atp17, ATP synthase subunit f, mitochondrial in Schizosaccharomyces pombe

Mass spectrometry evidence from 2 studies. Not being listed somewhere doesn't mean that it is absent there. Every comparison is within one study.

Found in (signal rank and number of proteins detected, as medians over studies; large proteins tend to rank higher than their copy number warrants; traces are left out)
  cultured cells; rank 1200 of 3600 (1 study)

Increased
  Schizosaccharomyces pombe whole-cell lysates | phosphate-free medium for 8 h vs before starvation | 1.6-fold
  Schizosaccharomyces pombe whole-cell lysates | phosphate-free medium for 12 h vs before starvation | 1.7-fold
  Schizosaccharomyces pombe whole-cell lysates | phosphate-free medium for 24 h vs before starvation | 1.9-fold